**Thr-Gly-Thr**

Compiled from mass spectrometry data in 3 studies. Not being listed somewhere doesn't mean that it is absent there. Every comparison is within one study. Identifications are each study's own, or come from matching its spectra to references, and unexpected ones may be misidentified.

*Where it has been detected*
jejunum lumen (Homo sapiens); 1 study
intestinal lumen (Homo sapiens); 1 study
stool (Homo sapiens); 1 study
cecal contents (Mus musculus); 1 study
cecal contents (Mus musculus with Eggerthella lenta); 1 study
large intestine contents (Mus musculus); 1 study
large intestine contents (Mus musculus with Eggerthella lenta); 1 study
small intestine contents (Mus musculus); 1 study
small intestine contents (Mus musculus with Eggerthella lenta); 1 study